Amino acids, acylcarnitines and amines in healthy human left ventricle

Left ventricular muscle came from donor hearts that were suitable for transplant but went unused, from donors without cardiac disease. Snap-frozen tissue was extracted and analysed with a targeted LC-MS/MS panel covering amino acids, acylcarnitines, nucleosides and biogenic amines.

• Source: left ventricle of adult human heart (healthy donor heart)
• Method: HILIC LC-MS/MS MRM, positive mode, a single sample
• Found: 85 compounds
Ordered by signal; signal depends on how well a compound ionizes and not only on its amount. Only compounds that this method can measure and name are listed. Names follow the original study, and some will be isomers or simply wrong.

rank,name
1,CAR 2:0
2,Carnitine
3,Adenosine
4,Lysine
5,Butyrylcarnitine
6,Histidine
7,Betaine
8,Leucine
9,Taurine
10,Proline
11,Glutamic acid
12,Isovalerylcarnitine
13,Arginine
14,Alanine
15,Phenylalanine
16,Leucine or Isoleucine
17,Spermine
18,Aspartic acid
19,ADMA
20,N-Acetylglutamine
21,Trimethylamine
22,Tryptophan
23,Valine
24,3-Methyl-2-oxovaleric acid
25,Uridine
26,trans-4-Hydroxyproline
27,Creatine
28,Threonine
29,Carnosine
30,Homoserine
31,Asparagine
32,Methionine sulfoxide
33,Glutamine
34,Tyrosine
35,Phosphocholine
36,Acetylcholine
37,Norepinephrine
38,Cytidine
39,2-Methylbutyrylcarnitine
40,Cytosine
41,Ornithine
42,Trimethylamine N-oxide
43,Methionine
44,Choline
45,5-Aminolevulinic acid
46,Propionylcarnitine
47,3-Aminoisobutyric acid
48,Isoleucine
49,beta-Alanine
50,Kynurenic acid
51,Pyridoxine
52,Acetoacetic acid
53,NG-Monomethyl-L-arginine
54,Anserine
55,Riboflavin
56,Histamine
57,Glycine
58,Cystamine
59,Citrulline
60,Serine
61,GABA
62,5-Hydroxyindoleacetic acid
63,cAMP
64,Triiodothyronine
65,Purine
66,Serotonin
67,3-Hydroxykynurenine
68,4-Methyl-2-oxovaleric acid
69,3-Methyl-2-oxovaleric acid or 2-Oxoisovaleric acid
70,Thiamine
71,2-Aminoadipic acid
72,Deoxycytidine
73,Cysteamine
74,Thyroxine
75,Indole-3-propionic acid
76,Phosphoethanolamine
77,Arachidonic acid
78,Thymidine
79,Epinephrine
80,Glycerol
81,DMGV
82,2-Arachidonoylglycerol
83,Cysteine
84,Deoxyadenosine
85,Anandamide

Acetylcarnitine and free carnitine lead, in keeping with the heart's reliance on fatty acid oxidation, followed by adenosine, lysine and butyrylcarnitine. Glycine and serine rank very low, which probably reflects their weak response in this assay rather than true scarcity. Heart tissue also contains some blood.